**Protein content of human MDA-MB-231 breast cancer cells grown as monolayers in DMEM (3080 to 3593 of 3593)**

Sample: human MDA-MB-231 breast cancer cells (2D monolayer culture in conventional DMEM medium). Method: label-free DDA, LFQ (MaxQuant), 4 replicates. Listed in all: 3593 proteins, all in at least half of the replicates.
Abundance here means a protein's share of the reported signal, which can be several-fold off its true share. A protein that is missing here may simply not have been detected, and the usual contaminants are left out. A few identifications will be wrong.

3080. SLAIN2 [16 ppm]
3081. RBMXL1 [16 ppm]
3082. NME7 [16 ppm]
3083. NOC3L [16 ppm]
3084. NACC1 [16 ppm]
3085. GNAI1 [16 ppm]
3086. DIAPH2 [16 ppm]
3087. USP10 [16 ppm]
3088. CDC23 [16 ppm]
3089. C8orf82 [16 ppm, detected in 3 of 4]
3090. RNMT [16 ppm, detected in 3 of 4]
3091. SHOC2 [16 ppm]
3092. OXA1L [16 ppm]
3093. ODR4 [16 ppm]
3094. DOCK5 [16 ppm]
3095. MAGI1 [16 ppm]
3096. RIOX1 [16 ppm]
3097. SDAD1 [16 ppm]
3098. SLC20A1 [16 ppm, detected in 2 of 4]
3099. DNAJB12 [16 ppm, detected in 3 of 4]
3100. NOL9 [16 ppm, detected in 3 of 4]
3101. RHOT2 [16 ppm]
3102. ATP6V0A1 [16 ppm]
3103. Srgap2 [16 ppm]
3104. CC2D1A [16 ppm]
3105. MET [16 ppm]
3106. DDX23 [16 ppm]
3107. MAP4K5 [16 ppm]
3108. PANK2 [16 ppm]
3109. RDH14 [16 ppm]
3110. CTSS [16 ppm]
3111. MDK [16 ppm, detected in 3 of 4]
3112. NBN [16 ppm]
3113. MYO9B [16 ppm]
3114. GUSB [16 ppm]
3115. TACC3 [16 ppm]
3116. Arid1a [16 ppm, detected in 3 of 4]
3117. LNPK [16 ppm]
3118. GOLGA4 [16 ppm]
3119. CDC16 [16 ppm]
3120. BICD2 [15 ppm]
3121. DHPS [15 ppm]
3122. DPYD [15 ppm]
3123. PACS1 [15 ppm]
3124. SAMD9 [15 ppm]
3125. NMI [15 ppm]
3126. FILIP1L [15 ppm, detected in 3 of 4]
3127. METTL13 [15 ppm]
3128. Dcaf8 [15 ppm]
3129. BRI3BP [15 ppm]
3130. FRYL [15 ppm]
3131. TMEM245 [15 ppm]
3132. CUL4A [15 ppm]
3133. CC2D1B [15 ppm]
3134. CASK [15 ppm]
3135. PHF3 [15 ppm, detected in 3 of 4]
3136. DPH5 [15 ppm, detected in 3 of 4]
3137. OTUD4 [15 ppm]
3138. B3GAT3 [15 ppm, detected in 2 of 4]
3139. NOL11 [15 ppm]
3140. UBAP2 [15 ppm]
3141. EFHD1 [15 ppm]
3142. SLC4A1AP [15 ppm]
3143. NUDT19 [15 ppm]
3144. LRRC40 [15 ppm]
3145. AGO2 [15 ppm]
3146. RBBP5 [15 ppm, detected in 3 of 4]
3147. GPAT3 [15 ppm]
3148. GM2A [15 ppm]
3149. MAN1B1 [15 ppm]
3150. EXOC1 [15 ppm]
3151. PCIF1 [15 ppm]
3152. GALNT3 [15 ppm]
3153. GIT1 [15 ppm, detected in 3 of 4]
3154. GALNT6 [15 ppm]
3155. GEMIN4 [15 ppm]
3156. ARMCX1 [15 ppm]
3157. MRPL9 [15 ppm]
3158. LMF2 [15 ppm]
3159. WAC [15 ppm, detected in 3 of 4]
3160. NCK1 [15 ppm]
3161. ATP6V1D [15 ppm, detected in 3 of 4]
3162. VIRMA [15 ppm]
3163. NMD3 [15 ppm]
3164. RNF149 [15 ppm]
3165. USP19 [15 ppm]
3166. VCPIP1 [15 ppm, detected in 3 of 4]
3167. LRP1 [15 ppm]
3168. MRPL40 [15 ppm, detected in 3 of 4]
3169. WDR43 [15 ppm]
3170. POLD1 [15 ppm]
3171. PPFIA1/PPFIA4/PPFIA2 [15 ppm]
3172. GUK1 [15 ppm]
3173. TRIM32 [15 ppm]
3174. TMEM115 [15 ppm]
3175. SLC35A4 [15 ppm]
3176. LEMD3 [15 ppm]
3177. UEVLD [15 ppm]
3178. FKBP15 [15 ppm]
3179. MYO1E [15 ppm]
3180. POLR2D [15 ppm, detected in 3 of 4]
3181. TSEN34 [15 ppm, detected in 3 of 4]
3182. GAA [15 ppm]
3183. HSPA14 [15 ppm]
3184. JMJD6 [15 ppm]
3185. MRRF [15 ppm, detected in 3 of 4]
3186. SURF1 [15 ppm, detected in 3 of 4]
3187. GABPA [15 ppm]
3188. SGSH [15 ppm, detected in 3 of 4]
3189. SPECC1L [15 ppm]
3190. EIPR1 [15 ppm]
3191. ARHGEF28 [15 ppm]
3192. MRPS27 [15 ppm]
3193. Snapin [15 ppm]
3194. RNASEH2B [14 ppm]
3195. PDPR [14 ppm]
3196. GNL2 [14 ppm]
3197. GGT2P/GGT1/GGT3P [14 ppm, detected in 3 of 4]
3198. AHCTF1 [14 ppm]
3199. AJUBA [14 ppm]
3200. NCDN [14 ppm]
3201. RNF14 [14 ppm]
3202. PCDHGB1/PCDHGB2 [14 ppm]
3203. MCRIP1 [14 ppm]
3204. TBC1D9B [14 ppm]
3205. GPR89B/GPR89A [14 ppm]
3206. MYD88 [14 ppm]
3207. PRKCD [14 ppm]
3208. PCK2 [14 ppm]
3209. GPX1 [14 ppm]
3210. POP1 [14 ppm]
3211. OXCT1 [14 ppm]
3212. ZCCHC8 [14 ppm, detected in 3 of 4]
3213. RACGAP1 [14 ppm]
3214. FNDC3B [14 ppm, detected in 3 of 4]
3215. RNF40 [14 ppm]
3216. POGZ [14 ppm]
3217. AHR [14 ppm]
3218. VPS33B [14 ppm, detected in 3 of 4]
3219. LGALS8 [14 ppm]
3220. MRPS5 [14 ppm]
3221. NCBP2 [14 ppm]
3222. NDUFA6 [14 ppm]
3223. MOV10 [14 ppm]
3224. AFG2A [14 ppm]
3225. BCAM [14 ppm]
3226. CRLF3 [14 ppm]
3227. NMNAT1 [14 ppm]
3228. DDX50 [14 ppm]
3229. GLMN [14 ppm]
3230. RNASEH2A [14 ppm]
3231. SMG8 [14 ppm, detected in 3 of 4]
3232. PAXX [14 ppm]
3233. TBC1D17 [14 ppm]
3234. SEC14L1 [14 ppm]
3235. RABAC1 [14 ppm, detected in 2 of 4]
3236. MIA2/CTAGE4/CTAGE6/… [14 ppm, detected in 3 of 4]
3237. CHID1 [14 ppm]
3238. CEP41 [14 ppm]
3239. SLC25A20 [14 ppm, detected in 3 of 4]
3240. USP47 [14 ppm]
3241. ASL [14 ppm]
3242. DLGAP5 [14 ppm]
3243. CBL [14 ppm]
3244. WDFY1 [14 ppm, detected in 3 of 4]
3245. LIG3 [14 ppm]
3246. UBXN7 [14 ppm]
3247. FXN [14 ppm]
3248. TRIP12 [13 ppm]
3249. MAOA [13 ppm, detected in 3 of 4]
3250. GLYR1 [13 ppm]
3251. PRMT3 [13 ppm, detected in 3 of 4]
3252. MMAB [13 ppm, detected in 3 of 4]
3253. ACSS3 [13 ppm]
3254. STOM [13 ppm]
3255. GALNT1 [13 ppm]
3256. MRPL17 [13 ppm, detected in 3 of 4]
3257. PIP4K2B [13 ppm, detected in 3 of 4]
3258. MYEF2 [13 ppm]
3259. POLR1A [13 ppm]
3260. MRPL32 [13 ppm]
3261. GTPBP10 [13 ppm]
3262. LSG1 [13 ppm]
3263. EDC3 [13 ppm]
3264. NADSYN1 [13 ppm]
3265. PPOX [13 ppm]
3266. RIOK2 [13 ppm, detected in 3 of 4]
3267. Tle3 [13 ppm]
3268. CGGBP1 [13 ppm]
3269. ADO [13 ppm]
3270. EPN2 [13 ppm]
3271. WDR18 [13 ppm]
3272. ISY1 [13 ppm, detected in 3 of 4]
3273. PKP2 [13 ppm]
3274. GPD1L [13 ppm, detected in 2 of 4]
3275. ACOX3 [13 ppm]
3276. ADAM17 [13 ppm]
3277. DCUN1D5 [13 ppm]
3278. LCLAT1 [13 ppm, detected in 3 of 4]
3279. MYL6B [13 ppm]
3280. EMC4 [13 ppm, detected in 2 of 4]
3281. EIF2D [13 ppm]
3282. HEATR1 [13 ppm]
3283. POFUT2 [13 ppm]
3284. FAM136A [13 ppm, detected in 2 of 4]
3285. CASP8 [13 ppm]
3286. PTPRE [13 ppm]
3287. ZC3H18 [13 ppm]
3288. NKRF [13 ppm]
3289. CNOT9 [13 ppm]
3290. FUCA1 [13 ppm, detected in 3 of 4]
3291. STING1 [13 ppm]
3292. ATG2A [13 ppm]
3293. DVL2 [13 ppm]
3294. PPP1R10 [13 ppm]
3295. EHBP1L1 [13 ppm]
3296. Gtpbp1 [13 ppm]
3297. AAMP [13 ppm, detected in 3 of 4]
3298. DIAPH3 [13 ppm]
3299. PCM1 [13 ppm]
3300. IWS1 [13 ppm]
3301. OASL [13 ppm]
3302. ARMCX2 [13 ppm]
3303. GOLGA5 [13 ppm, detected in 3 of 4]
3304. VPS33A [13 ppm]
3305. MICU2 [13 ppm, detected in 2 of 4]
3306. NDUFAF3 [13 ppm]
3307. ASAP2 [12 ppm]
3308. COMMD10 [12 ppm]
3309. ENPP4 [12 ppm]
3310. GHDC [12 ppm, detected in 2 of 4]
3311. ARHGAP12 [12 ppm]
3312. EFL1 [12 ppm]
3313. NAT14 [12 ppm, detected in 3 of 4]
3314. KIF4A [12 ppm]
3315. SNX15 [12 ppm, detected in 3 of 4]
3316. CCDC90B [12 ppm, detected in 3 of 4]
3317. GLIPR2 [12 ppm]
3318. ERAL1 [12 ppm]
3319. STBD1 [12 ppm]
3320. GLA [12 ppm]
3321. HPF1 [12 ppm, detected in 3 of 4]
3322. SMARCD2 [12 ppm]
3323. SYNE2 [12 ppm]
3324. TAGLN [12 ppm]
3325. MAK16 [12 ppm]
3326. CPSF1 [12 ppm]
3327. CDK6 [12 ppm]
3328. UBE3A [12 ppm]
3329. SMPD4 [12 ppm, detected in 3 of 4]
3330. MFN2 [12 ppm]
3331. MRPL22 [12 ppm, detected in 2 of 4]
3332. PWP2 [12 ppm]
3333. PPP2R5C [12 ppm, detected in 3 of 4]
3334. COL18A1 [12 ppm]
3335. WASH6P/WASH3P/WASH2P/… [12 ppm, detected in 3 of 4]
3336. XRCC1 [12 ppm, detected in 3 of 4]
3337. CLASP2 [12 ppm]
3338. Igf2 [12 ppm, detected in 3 of 4]
3339. GNPDA2 [12 ppm, detected in 2 of 4]
3340. ASPSCR1 [12 ppm]
3341. CWF19L1 [12 ppm]
3342. ANAPC1 [12 ppm]
3343. DNTTIP1 [12 ppm]
3344. FOXK1 [12 ppm]
3345. RIPOR1 [12 ppm]
3346. VPS50 [12 ppm]
3347. PTPRA [12 ppm]
3348. CDC42EP1 [12 ppm]
3349. WAPL [12 ppm, detected in 3 of 4]
3350. WRNIP1 [12 ppm]
3351. SMYD3 [12 ppm]
3352. SLC4A2 [12 ppm]
3353. WDR48 [12 ppm]
3354. TOX4 [12 ppm]
3355. MRI1 [11 ppm]
3356. ERC1 [11 ppm]
3357. HIBCH [11 ppm, detected in 3 of 4]
3358. ILKAP [11 ppm]
3359. UTP15 [11 ppm]
3360. NFATC2 [11 ppm]
3361. RXRB [11 ppm, detected in 3 of 4]
3362. KDM2A [11 ppm]
3363. BMS1 [11 ppm]
3364. UBL7 [11 ppm]
3365. CARD19 [11 ppm, detected in 3 of 4]
3366. NMRAL1 [11 ppm]
3367. SLC37A2 [11 ppm]
3368. KTI12 [11 ppm, detected in 3 of 4]
3369. WIPF2 [11 ppm]
3370. EMC10 [11 ppm, detected in 2 of 4]
3371. MT-ND1 [11 ppm, detected in 3 of 4]
3372. GTF2B [11 ppm]
3373. LCP1 [11 ppm]
3374. FAM120C [11 ppm]
3375. RBM27 [11 ppm]
3376. DNAJC1 [11 ppm]
3377. AKAP8 [11 ppm]
3378. FADS1 [11 ppm]
3379. BLOC1S2 [11 ppm, detected in 2 of 4]
3380. MAD1L1 [11 ppm]
3381. ACYP1 [11 ppm, detected in 2 of 4]
3382. SYVN1 [11 ppm]
3383. TPMT [11 ppm]
3384. TACC2 [11 ppm]
3385. TRIM56 [11 ppm]
3386. CEBPZ [11 ppm, detected in 3 of 4]
3387. SNX7 [11 ppm]
3388. LRCH4 [11 ppm]
3389. DOCK4 [11 ppm]
3390. MED17 [11 ppm]
3391. NEXN [11 ppm]
3392. ARMH3 [11 ppm, detected in 3 of 4]
3393. TEX10 [11 ppm]
3394. PARD6B [11 ppm]
3395. ORC4 [11 ppm, detected in 3 of 4]
3396. CPNE8 [11 ppm]
3397. ARHGAP35 [10 ppm]
3398. INPP5K [10 ppm, detected in 3 of 4]
3399. SPRYD4 [10 ppm]
3400. SYNM [10 ppm, detected in 3 of 4]
3401. KEAP1 [10 ppm]
3402. PFKFB4/PFKFB1 [10 ppm, detected in 3 of 4]
3403. VPS52 [10 ppm, detected in 3 of 4]
3404. NR2C2AP [10 ppm, detected in 2 of 4]
3405. SLC9A6 [10 ppm]
3406. MROH1 [10 ppm]
3407. GIT2 [10 ppm]
3408. PDCD11 [10 ppm]
3409. CCND1 [10 ppm]
3410. Rybp [10 ppm, detected in 3 of 4]
3411. PLCD1 [10 ppm]
3412. TAOK3 [10 ppm, detected in 3 of 4]
3413. ZDHHC5 [10 ppm]
3414. RASAL2 [10 ppm]
3415. CLU [10 ppm]
3416. RPAIN [10 ppm, detected in 2 of 4]
3417. METTL3 [10 ppm]
3418. PLEKHF2 [9.9 ppm, detected in 3 of 4]
3419. UPF2 [9.9 ppm]
3420. CDYL [9.9 ppm, detected in 2 of 4]
3421. ACBD5 [9.9 ppm, detected in 3 of 4]
3422. IPO8 [9.9 ppm]
3423. QTRT2 [9.8 ppm, detected in 2 of 4]
3424. WDR45 [9.8 ppm]
3425. AGRN [9.8 ppm]
3426. OTUB2 [9.8 ppm, detected in 2 of 4]
3427. LRCH3 [9.8 ppm]
3428. IFT27 [9.8 ppm, detected in 3 of 4]
3429. RPS6KA4 [9.8 ppm]
3430. PIGU [9.8 ppm, detected in 2 of 4]
3431. RFC1 [9.8 ppm, detected in 3 of 4]
3432. COG4 [9.7 ppm]
3433. COG3 [9.7 ppm, detected in 3 of 4]
3434. CRNKL1 [9.7 ppm]
3435. DOCK1 [9.6 ppm]
3436. RBM5 [9.6 ppm]
3437. TMEM11 [9.6 ppm, detected in 2 of 4]
3438. PPT2 [9.6 ppm]
3439. FHOD1 [9.6 ppm, detected in 3 of 4]
3440. TMEM63B [9.5 ppm, detected in 3 of 4]
3441. MLLT1 [9.5 ppm, detected in 3 of 4]
3442. UPF3B [9.5 ppm, detected in 3 of 4]
3443. GNB1L [9.5 ppm, detected in 2 of 4]
3444. VPS25 [9.5 ppm]
3445. DHRS1 [9.5 ppm]
3446. GOSR1 [9.4 ppm, detected in 2 of 4]
3447. FYCO1 [9.3 ppm, detected in 3 of 4]
3448. EED [9.3 ppm]
3449. RTL8C/RTL8A/RTL8B [9.2 ppm]
3450. POLB [9.2 ppm]
3451. NDC80 [9.2 ppm]
3452. KIRREL1 [9.2 ppm, detected in 3 of 4]
3453. GALNT5 [9.1 ppm, detected in 3 of 4]
3454. IKBKB [9 ppm, detected in 2 of 4]
3455. LAMB3 [8.9 ppm, detected in 3 of 4]
3456. C8orf33 [8.9 ppm]
3457. ASCC3 [8.8 ppm, detected in 3 of 4]
3458. PUS7 [8.8 ppm]
3459. THOC7 [8.7 ppm, detected in 3 of 4]
3460. DUSP4 [8.7 ppm]
3461. ZC3H7A [8.7 ppm, detected in 3 of 4]
3462. TMX4 [8.7 ppm, detected in 2 of 4]
3463. USP4 [8.7 ppm]
3464. LAMA5 [8.7 ppm]
3465. SMTN [8.7 ppm, detected in 3 of 4]
3466. PPP1R9B/PPP1R9A [8.6 ppm, detected in 2 of 4]
3467. ARL2BP [8.6 ppm, detected in 3 of 4]
3468. CRIM1 [8.6 ppm, detected in 3 of 4]
3469. UBE2S [8.6 ppm, detected in 3 of 4]
3470. PHKB [8.6 ppm]
3471. UXS1 [8.6 ppm, detected in 3 of 4]
3472. ARPIN [8.5 ppm, detected in 3 of 4]
3473. AGAP3 [8.5 ppm, detected in 2 of 4]
3474. RNF7 [8.5 ppm, detected in 2 of 4]
3475. TMBIM6 [8.5 ppm, detected in 2 of 4]
3476. UBFD1 [8.5 ppm, detected in 2 of 4]
3477. BTAF1 [8.4 ppm]
3478. CD2BP2 [8.4 ppm, detected in 3 of 4]
3479. BCL10 [8.3 ppm, detected in 3 of 4]
3480. TMEM63A [8.2 ppm, detected in 3 of 4]
3481. PHLDA2 [8.2 ppm, detected in 2 of 4]
3482. CHEK1 [8.2 ppm, detected in 3 of 4]
3483. PVR [8.2 ppm, detected in 2 of 4]
3484. AQR [8.2 ppm, detected in 3 of 4]
3485. ITPRID2 [8.1 ppm]
3486. LRSAM1 [8.1 ppm]
3487. APOBEC3B/APOBEC3D [8.1 ppm, detected in 2 of 4]
3488. COX15 [8 ppm, detected in 3 of 4]
3489. IMP3 [8 ppm]
3490. CYP27A1 [7.9 ppm, detected in 3 of 4]
3491. PHAX [7.9 ppm, detected in 3 of 4]
3492. Dcaf1 [7.9 ppm]
3493. NCBP3 [7.8 ppm, detected in 3 of 4]
3494. GTF2H2C/GTF2H2 [7.8 ppm]
3495. VPS51 [7.8 ppm]
3496. WDR46 [7.8 ppm, detected in 3 of 4]
3497. UTP3 [7.7 ppm, detected in 2 of 4]
3498. IER3IP1 [7.7 ppm, detected in 2 of 4]
3499. WDR62 [7.7 ppm]
3500. TSC2 [7.7 ppm, detected in 2 of 4]
3501. ABLIM1 [7.6 ppm]
3502. SEMA3C [7.6 ppm]
3503. CSTF2T [7.6 ppm, detected in 2 of 4]
3504. NFYC [7.6 ppm, detected in 3 of 4]
3505. NIPSNAP2 [7.6 ppm, detected in 2 of 4]
3506. SERPINE2 [7.5 ppm, detected in 2 of 4]
3507. GPN1 [7.5 ppm, detected in 2 of 4]
3508. TBC1D24 [7.5 ppm]
3509. ADGRF5 [7.4 ppm, detected in 2 of 4]
3510. KDM3B [7.4 ppm, detected in 3 of 4]
3511. MRPL20 [7.4 ppm, detected in 2 of 4]
3512. RNF13 [7.3 ppm, detected in 2 of 4]
3513. LIMCH1 [7.3 ppm]
3514. MRPS7 [7.3 ppm, detected in 2 of 4]
3515. Slc38a1 [7.2 ppm, detected in 2 of 4]
3516. TTC27 [7.2 ppm]
3517. NCK2 [7.1 ppm, detected in 3 of 4]
3518. TIMM10 [6.9 ppm, detected in 2 of 4]
3519. TRIM38 [6.9 ppm, detected in 3 of 4]
3520. MNAT1 [6.9 ppm, detected in 2 of 4]
3521. TRIOBP [6.9 ppm, detected in 2 of 4]
3522. GALNT10 [6.8 ppm, detected in 2 of 4]
3523. ATG5 [6.8 ppm, detected in 2 of 4]
3524. VPS26B [6.8 ppm, detected in 2 of 4]
3525. PRPF38A [6.8 ppm]
3526. TMEM70 [6.8 ppm, detected in 2 of 4]
3527. DGAT1 [6.8 ppm, detected in 2 of 4]
3528. CCDC43 [6.6 ppm, detected in 2 of 4]
3529. DNTTIP2 [6.6 ppm, detected in 2 of 4]
3530. ARMC10 [6.5 ppm, detected in 2 of 4]
3531. CD99 [6.5 ppm, detected in 2 of 4]
3532. COG2 [6.4 ppm, detected in 2 of 4]
3533. ALG6 [6.4 ppm, detected in 2 of 4]
3534. CHUK [6.3 ppm]
3535. CCDC93 [6.3 ppm, detected in 2 of 4]
3536. VTI1A [6.2 ppm, detected in 2 of 4]
3537. ANK2 [6.1 ppm, detected in 3 of 4]
3538. ASF1B [6 ppm, detected in 2 of 4]
3539. ECM1 [6 ppm, detected in 3 of 4]
3540. HDHD3 [5.9 ppm, detected in 2 of 4]
3541. PEX14 [5.9 ppm, detected in 2 of 4]
3542. CCM2 [5.9 ppm]
3543. MRPS2 [5.9 ppm, detected in 2 of 4]
3544. WRAP53 [5.7 ppm, detected in 2 of 4]
3545. EXOC8 [5.6 ppm, detected in 2 of 4]
3546. APPL2 [5.6 ppm, detected in 2 of 4]
3547. TGFB2 [5.6 ppm, detected in 2 of 4]
3548. WDR3 [5.6 ppm, detected in 2 of 4]
3549. FMNL2/FMNL3 [5.5 ppm, detected in 2 of 4]
3550. SLC37A4 [5.4 ppm, detected in 2 of 4]
3551. AKAP13 [5.4 ppm, detected in 2 of 4]
3552. CHM [5.3 ppm, detected in 2 of 4]
3553. LRRC57 [5.3 ppm, detected in 2 of 4]
3554. SRR [5.3 ppm, detected in 2 of 4]
3555. AGFG2 [5.3 ppm, detected in 2 of 4]
3556. GOLM1 [5.3 ppm, detected in 2 of 4]
3557. NDUFB8 [5.2 ppm, detected in 2 of 4]
3558. POLRMT [5.1 ppm, detected in 3 of 4]
3559. OGFOD1 [5.1 ppm, detected in 2 of 4]
3560. ACAP2 [5.1 ppm, detected in 2 of 4]
3561. PTER [5.1 ppm, detected in 2 of 4]
3562. CIP2A [5 ppm, detected in 2 of 4]
3563. ALDH3A1 [5 ppm, detected in 2 of 4]
3564. MDP1 [5 ppm, detected in 2 of 4]
3565. MLPH [4.9 ppm, detected in 2 of 4]
3566. FRMD8 [4.8 ppm, detected in 2 of 4]
3567. SLC30A1 [4.8 ppm, detected in 2 of 4]
3568. EHBP1 [4.8 ppm, detected in 2 of 4]
3569. POLR1B [4.7 ppm, detected in 2 of 4]
3570. TDRD7 [4.6 ppm, detected in 2 of 4]
3571. UGCG [4.6 ppm, detected in 2 of 4]
3572. SLFN5 [4.6 ppm, detected in 2 of 4]
3573. ERCC2 [4.5 ppm, detected in 2 of 4]
3574. MRPL48 [4.5 ppm, detected in 2 of 4]
3575. SPATA20 [4.5 ppm, detected in 3 of 4]
3576. PTX3 [4.4 ppm, detected in 2 of 4]
3577. RHOF [4.4 ppm, detected in 2 of 4]
3578. BAIAP2L1 [4.4 ppm, detected in 2 of 4]
3579. HLA-DRA/HLA-DQA2 [4.3 ppm, detected in 2 of 4]
3580. NEDD4L [4.3 ppm, detected in 2 of 4]
3581. FHIP2A [4.3 ppm, detected in 2 of 4]
3582. DIS3L2 [4.2 ppm, detected in 2 of 4]
3583. SH3BP4 [4 ppm, detected in 2 of 4]
3584. RABGEF1 [3.8 ppm, detected in 2 of 4]
3585. CMTM6 [3.6 ppm, detected in 2 of 4]
3586. GATAD2A [3.4 ppm, detected in 2 of 4]
3587. ALG9 [3.4 ppm, detected in 2 of 4]
3588. LRRC20 [3.4 ppm, detected in 2 of 4]
3589. GTF2H4 [3.1 ppm, detected in 2 of 4]
3590. TRMT1 [2.2 ppm, detected in 2 of 4]
3591. S100A9 [1.9 ppm, detected in 2 of 4]
3592. Col6a2 [1.4 ppm, detected in 2 of 4]
3593. LAMA1 [0.51 ppm, detected in 2 of 4]